== Metabolites identified in bay laurel (Laurus nobilis) tissues by untargeted LC-MS/MS ==

Several tissues of bay laurel, the aromatic evergreen tree of the family Lauraceae whose leaves are used as a culinary herb, were profiled by liquid chromatography with tandem mass spectrometry. Compounds were named by matching their fragment spectra against reference libraries, and spectra from all tissues were combined into a single reference set. Library matching gives tentative annotations, and untargeted methods like this capture only part of what a plant contains.

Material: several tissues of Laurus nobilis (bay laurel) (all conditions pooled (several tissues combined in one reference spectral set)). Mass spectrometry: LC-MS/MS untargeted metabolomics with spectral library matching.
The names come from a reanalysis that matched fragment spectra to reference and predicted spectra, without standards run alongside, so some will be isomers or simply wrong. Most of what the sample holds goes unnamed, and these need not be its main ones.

  2-Isopropylmalic acid
  4-Oxododecanedioic acid
  5'-Methylthioadenosine
  Azelaic acid
  Caffeoylquinic acid
  Choline
  Citric acid
  Coclaurine
  Coniferyl aldehyde
  Epigallocatechin
  Fragransin B2
  Higenamine
  Isofraxidin
  Isoscoparin
  Lindoldhamine
  Loliolide
  N-Feruloyl-3-methoxytyramine
  N-trans-Sinapoyltyramine
  Phenylalanine
  Reticuline
  Secoisolariciresinol
  Sinapaldehyde
  Syringaldehyde
  Tetrahydroharman-3-carboxylic acid
  Tryptophan
  Vicenin 2

Benzylisoquinoline alkaloids stand out: coclaurine, higenamine, reticuline and the dimeric lindoldhamine all come from the pathway for which the laurel family is known. There are also monolignol-related aldehydes (coniferyl aldehyde, sinapaldehyde, syringaldehyde), the lignan secoisolariciresinol, and amides of ferulic acid with 3-methoxytyramine and of sinapic acid with tyramine, all products of phenylpropanoid metabolism. Because the tissues were pooled, nothing here says which organ a compound came from, and isomers such as the caffeoylquinic acids cannot be told apart by spectral matching alone.